Title: TGGT1_243600, acetyltransferase, GNAT family protein in Toxoplasma gondii

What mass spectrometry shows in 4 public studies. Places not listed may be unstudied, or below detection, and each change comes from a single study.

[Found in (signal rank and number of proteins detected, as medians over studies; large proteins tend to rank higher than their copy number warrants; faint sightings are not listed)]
tachyzoites	rank 1800 of 4400 (3 studies, 1200 to 1900)
cultured cells	rank 1500 of 2600 (1 study)

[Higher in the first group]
iron depletion (deferoxamine) vs control [Toxoplasma gondii GT1 tachyzoites purified from infected human foreskin fibroblast cultures]: 1.8× (n=3)